## VIT_05s0020g03450, 40S ribosomal protein S18, Vitis vinifera

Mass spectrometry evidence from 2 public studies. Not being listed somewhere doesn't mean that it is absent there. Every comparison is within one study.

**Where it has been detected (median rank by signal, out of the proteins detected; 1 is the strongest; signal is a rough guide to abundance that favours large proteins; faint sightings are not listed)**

• berry skin (Vitis vinifera with Vitis berlandieri with Vitis riparia) — no. 240 of 1000 (1 study)
• berry skin — no. 270 of 1000 (1 study)
• berry skin (Vitis vinifera with Vitis labrusca) — no. 440 of 820 (1 study)

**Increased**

• veraison vs pre-veraison [berry mesocarp of Niagara Rosada grapevine]: 3x (n=3)
• post-veraison vs pre-veraison [berry mesocarp of Niagara Rosada grapevine]: 2.8x (n=3)